**Proteome of sorted blood reticulocytes from wild-type mice (Mus musculus), Ube2h control cohort (rows 1–192 of 1924)**

Reticulocytes were sorted from the blood of wild-type mice used as controls for an erythroid-specific knockout of Ube2h. Ube2h encodes the E2 ubiquitin-conjugating enzyme that works with the CTLH ubiquitin ligase. Reticulocytes are anucleate red cell precursors that still hold ribosomes and some mitochondria.

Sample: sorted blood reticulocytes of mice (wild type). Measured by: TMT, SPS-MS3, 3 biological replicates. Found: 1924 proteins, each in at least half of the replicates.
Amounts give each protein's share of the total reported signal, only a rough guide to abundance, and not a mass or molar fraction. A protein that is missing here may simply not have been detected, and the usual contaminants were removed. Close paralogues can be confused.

rank	gene name	protein name	amount (%)
1	Hba-a1	Alpha globin 1	2.4
2	Hbb-b1	Hemoglobin subunit beta-1	2.4
3	Hbb-bs	Beta-globin	1.5
4	Spta1	Spectrin alpha chain, erythrocytic 1	1.2
5	Hbz	Hemoglobin subunit zeta	1.2
6	Eef2	Elongation factor 2	1.1
7	Sptb	Spectrin beta chain	0.92
8	Ube2o	(E3-independent) E2 ubiquitin-conjugating enzyme UBE2O	0.83
9	Ank1	Ankyrin-1	0.68
10	Eef1a1	Elongation factor 1-alpha 1	0.64
11	Slc4a1	Band 3 anion transport protein	0.64
12	Hspa8	Heat shock cognate 71 kDa protein	0.63
13	Hsp90aa1	Heat shock protein HSP 90-alpha	0.57
14	Vars1	Valine--tRNA ligase	0.56
15	Tln1	Talin-1	0.52
16	Tfrc	Transferrin receptor protein 1	0.49
17	Cltc	Clathrin heavy chain	0.48
18	Ca2	Carbonic anhydrase 2	0.48
19	Eef1g	Elongation factor 1-gamma	0.43
20	Blvrb	Flavin reductase (NADPH)	0.42
21	Eef1a2	Elongation factor 1-alpha 2	0.41
22	Eprs1	Bifunctional glutamate/proline--tRNA ligase	0.39
23	Eif3c	Eukaryotic translation initiation factor 3 subunit C	0.37
24	Stip1	Stress-induced-phosphoprotein 1	0.37
25	Rps3a	Small ribosomal subunit protein eS1	0.36
26	Epb41	Protein 4.1	0.36
27	Gapdh	Glyceraldehyde-3-phosphate dehydrogenase	0.35
28	Cct8	T-complex protein 1 subunit theta	0.34
29	Mthfd1	C-1-tetrahydrofolate synthase, cytoplasmic	0.34
30	Rpl7	Large ribosomal subunit protein uL30	0.34
31	Cat	Catalase	0.34
32	Pa2g4	Proliferation-associated protein 2G4	0.34
33	Pabpc4	Polyadenylate-binding protein	0.33
34	Xpo7	Exportin-7	0.32
35	Rps4x	Small ribosomal subunit protein eS4	0.32
36	Eif4g1	Eukaryotic translation initiation factor 4 gamma 1	0.31
37	Eif3a	Eukaryotic translation initiation factor 3 subunit A	0.3
38	Prdx2	Peroxiredoxin-2	0.3
39	Rpl6	Large ribosomal subunit protein eL6	0.29
40	Aars1	Alanine--tRNA ligase, cytoplasmic	0.29
41	Hspa4	Heat shock 70 kDa protein 4	0.28
42	Gm45713	60S ribosomal protein L13a	0.28
43	Fech	Ferrochelatase, mitochondrial	0.28
44	Fasn	Fatty acid synthase	0.28
45	Rpsa	Small ribosomal subunit protein uS2	0.28
46	Cct5	T-complex protein 1 subunit epsilon	0.27
47	Rps2	Small ribosomal subunit protein uS5	0.27
48	Rpl29	Large ribosomal subunit protein eL29	0.27
49	Vcl	Vinculin	0.27
50	Hmbs	Porphobilinogen deaminase	0.26
51	Ywhae	14-3-3 protein epsilon	0.25
52	Atp5f1a	ATP synthase F(1) complex subunit alpha, mitochondrial	0.25
53	Vcp	Transitional endoplasmic reticulum ATPase	0.25
54	Hspd1	60 kDa heat shock protein, mitochondrial	0.25
55	Rps3	Small ribosomal subunit protein uS3	0.25
56	Farsb	Phenylalanine--tRNA ligase beta subunit	0.25
57	Phb2	Prohibitin-2	0.25
58	Dars1	Aspartate--tRNA ligase, cytoplasmic	0.25
59	Nsf	Vesicle-fusing ATPase	0.25
60	Rpl23a	Large ribosomal subunit protein uL23	0.24
61	Rack1	Small ribosomal subunit protein RACK1	0.24
62	Rpl24	Large ribosomal subunit protein eL24	0.24
63	Rpl7a	Large ribosomal subunit protein eL8	0.24
64	Rpl3	Large ribosomal subunit protein uL3	0.24
65	Psmd1	26S proteasome non-ATPase regulatory subunit 1	0.24
66	Bpgm	Bisphosphoglycerate mutase	0.24
67	Hspa5	Endoplasmic reticulum chaperone BiP	0.23
68	Cct4	T-complex protein 1 subunit delta	0.23
69	Lars1	Leucine--tRNA ligase, cytoplasmic	0.23
70	Gdi2	Rab GDP dissociation inhibitor beta	0.22
71	Kars	Lysine--tRNA ligase	0.22
72	Rplp0	Large ribosomal subunit protein uL10	0.22
73	Cad	Multifunctional protein CAD	0.22
74	Uba1	Ubiquitin-like modifier-activating enzyme 1	0.22
75	Cct7	T-complex protein 1 subunit eta	0.22
76	Smc2	Structural maintenance of chromosomes protein 2	0.22
77	Pnp	Purine nucleoside phosphorylase	0.22
78	Smc4	Structural maintenance of chromosomes protein 4	0.21
79	Rpl5	Large ribosomal subunit protein uL18	0.21
80	Rps9	Small ribosomal subunit protein uS4	0.21
81	Ap2a1	AP-2 complex subunit alpha-1	0.21
82	Ca1	Carbonic anhydrase 1	0.21
83	Add1	Alpha-adducin	0.21
84	Eif3b	Eukaryotic translation initiation factor 3 subunit B	0.2
85	Hspe1	10 kDa heat shock protein, mitochondrial	0.2
86	Tubb4b	Tubulin beta-4B chain	0.2
87	Ola1	Obg-like ATPase 1	0.2
88	Yars	Tyrosine--tRNA ligase	0.2
89	Tcp1	T-complex protein 1 subunit alpha	0.2
90	Rnf213	E3 ubiquitin-protein ligase RNF213	0.19
91	Hars1	Histidine--tRNA ligase, cytoplasmic	0.19
92	Rpl12	Large ribosomal subunit protein uL11	0.19
93	Cct3	T-complex protein 1 subunit gamma	0.19
94	Alad	Delta-aminolevulinic acid dehydratase	0.19
95	Pklr	Pyruvate kinase	0.19
96	Eif5a	Eukaryotic translation initiation factor 5A-1	0.19
97	Rps6	Small ribosomal subunit protein eS6	0.19
98	Tpi1	Triosephosphate isomerase	0.19
99	Ap1b1	AP-1 complex subunit beta-1	0.19
100	Eif2s2	Eukaryotic translation initiation factor 2 subunit 2	0.19
101	Pabpc1	Polyadenylate-binding protein 1	0.19
102	Tkt	Transketolase	0.18
103	Mpp1	55 kDa erythrocyte membrane protein	0.18
104	Epb42	Protein 4.2	0.18
105	Taldo1	Transaldolase	0.18
106	Iars1	Isoleucine--tRNA ligase, cytoplasmic	0.18
107	Tpp2	Tripeptidyl-peptidase 2	0.18
108	Eif3j2	Eukaryotic translation initiation factor 3 subunit J-B	0.18
109	Rps19	Small ribosomal subunit protein eS19	0.18
110	Vps13c	Intermembrane lipid transfer protein VPS13C	0.18
111	Gpx1	Glutathione peroxidase 1	0.18
112	Rps18-ps5	40S ribosomal protein S18	0.18
113	Usp9x	Ubiquitin carboxyl-terminal hydrolase 9X	0.18
114	Rps24	Small ribosomal subunit protein eS24	0.18
115	Ap2m1	AP-2 complex subunit mu	0.18
116	Hspa4l	Heat shock 70 kDa protein 4L	0.17
117	Gda	Guanine deaminase	0.17
118	Hsp90b1	Endoplasmin	0.17
119	Psmd3	26S proteasome non-ATPase regulatory subunit 3	0.17
120	Ahcy	Adenosylhomocysteinase	0.17
121	Metap2	Methionine aminopeptidase 2	0.17
122	Serbp1	SERPINE1 mRNA-binding protein 1	0.17
123	Ubr4	E3 ubiquitin-protein ligase UBR4	0.17
124	Flna	Filamin-A	0.17
125	Psmc1	26S proteasome regulatory subunit 4	0.17
126	Abcb10	ATP-binding cassette sub-family B member 10, mitochondrial	0.17
127	Rps10	Small ribosomal subunit protein eS10	0.17
128	Rpl4	Large ribosomal subunit protein uL4	0.17
129	Cct2	T-complex protein 1 subunit beta	0.17
130	Aco2	Aconitate hydratase, mitochondrial	0.16
131	Hectd4	HECT domain E3 ubiquitin protein ligase 4	0.16
132	Eif4a2	Eukaryotic initiation factor 4A-II	0.16
133	Aldoa	Fructose-bisphosphate aldolase	0.16
134	Ywhah	14-3-3 protein eta	0.16
135	Rpl15	Large ribosomal subunit protein eL15	0.16
136	Ide	Insulin-degrading enzyme	0.16
137	Usp14	Ubiquitin carboxyl-terminal hydrolase 14	0.16
138	Atp6v1a	V-type proton ATPase catalytic subunit A	0.16
139	Tuba4a	Tubulin alpha chain	0.16
140	Tgm2	Protein-glutamine gamma-glutamyltransferase 2	0.16
141	Eif4a1	Eukaryotic initiation factor 4A-I	0.15
142	Eif5	Eukaryotic translation initiation factor 5	0.15
143	Apeh	Acylamino-acid-releasing enzyme	0.15
144	Ppid	Peptidyl-prolyl cis-trans isomerase D	0.15
145	Eif4a3	Eukaryotic initiation factor 4A-III	0.15
146	Nmt1	Glycylpeptide N-tetradecanoyltransferase 1	0.15
147	Eif2s1	Eukaryotic translation initiation factor 2 subunit 1	0.15
148	Rpl13	Large ribosomal subunit protein eL13	0.15
149	Calr	Calreticulin	0.15
150	Cul3	Cullin-3	0.15
151	Ppia	Peptidyl-prolyl cis-trans isomerase A	0.15
152	Rab5c	Ras-related protein Rab-5C	0.15
153	Nars1	Asparagine--tRNA ligase, cytoplasmic	0.15
154	Ldha	L-lactate dehydrogenase	0.15
155	Rpl30	Large ribosomal subunit protein eL30	0.15
156	Gspt1	Eukaryotic peptide chain release factor GTP-binding subunit ERF3A	0.15
157	Atic	Bifunctional purine biosynthesis protein ATIC	0.15
158	Rpl27	Large ribosomal subunit protein eL27	0.15
159	Snx1	Sorting nexin-1	0.14
160	Rpl31	Large ribosomal subunit protein eL31	0.14
161	Eif3l	Eukaryotic translation initiation factor 3 subunit L	0.14
162	Ezr	Ezrin	0.14
163	Cast	Calpastatin	0.14
164	Usp5	Ubiquitin carboxyl-terminal hydrolase 5	0.14
165	Tpt1	Translationally-controlled tumor protein	0.14
166	Nt5c3a	Cytosolic 5'-nucleotidase 3A	0.14
167	Tf	Serotransferrin	0.14
168	Eef1d	Elongation factor 1-delta	0.14
169	Fermt3	Fermitin family homolog 3	0.14
170	Psmc4	26S proteasome regulatory subunit 6B	0.14
171	Kxd1	60S ribosomal protein L40	0.14
172	Ipo5	Importin-5	0.14
173	Prdx3	Thioredoxin-dependent peroxide reductase, mitochondrial	0.14
174	Rps8	Small ribosomal subunit protein eS8	0.14
175	Eif3e	Eukaryotic translation initiation factor 3 subunit E	0.14
176	Kpnb1	Importin subunit beta-1	0.14
177	Eif5b	Eukaryotic translation initiation factor 5B	0.14
178	Trim58	E3 ubiquitin-protein ligase TRIM58	0.14
179	Rps25	Small ribosomal subunit protein eS25	0.14
180	Selenbp1	Methanethiol oxidase	0.13
181	Rps11	Small ribosomal subunit protein uS17	0.13
182	Cct6a	T-complex protein 1 subunit zeta	0.13
183	Rpl28	Large ribosomal subunit protein eL28	0.13
184	Dnajb4	DnaJ homolog subfamily B member 4	0.13
185	Larp1	La-related protein 1	0.13
186	Ttll12	Tubulin--tyrosine ligase-like protein 12	0.13
187	Glo1	Lactoylglutathione lyase	0.13
188	Prps1	Ribose-phosphate pyrophosphokinase 1	0.13
189	Acaa2	3-ketoacyl-CoA thiolase, mitochondrial	0.13
190	Gcn1	Stalled ribosome sensor GCN1	0.13
191	Vdac1	Non-selective voltage-gated ion channel VDAC1	0.13
192	Qars1	Glutamine--tRNA ligase	0.13

Alpha and beta globins, erythroid spectrin and the E2 enzyme UBE2O are among the most abundant proteins. UBE2O is known to be strongly induced in late erythropoiesis. Heme-synthesis enzymes such as ferrochelatase and porphobilinogen deaminase are also prominent.